## glo1 (Lactoylglutathione lyase), Schizosaccharomyces pombe

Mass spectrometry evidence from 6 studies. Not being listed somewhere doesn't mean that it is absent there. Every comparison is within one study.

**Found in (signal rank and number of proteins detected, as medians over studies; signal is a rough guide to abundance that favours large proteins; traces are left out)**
- cultured cells; rank 660 of 1800 (4 studies, 350 to 750)

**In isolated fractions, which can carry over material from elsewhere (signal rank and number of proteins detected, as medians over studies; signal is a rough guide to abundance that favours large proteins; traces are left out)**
- cultured cells, culture medium; rank 260 of 2800 (1 study)

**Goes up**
- phosphate-free medium for 4 h vs before starvation [Schizosaccharomyces pombe whole-cell lysates]: 1.5x
- phosphate-free medium for 8 h vs before starvation [Schizosaccharomyces pombe whole-cell lysates]: 2.5x
- phosphate-free medium for 12 h vs before starvation [Schizosaccharomyces pombe whole-cell lysates]: 3.1x
- phosphate-free medium for 24 h vs before starvation [Schizosaccharomyces pombe whole-cell lysates]: 3.7x

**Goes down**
- thiamine (6 h, slp1 repression) vs 0 h [fission yeast p41-nmt1:slp1 cells grown in EMM]: 1.5x (n=4)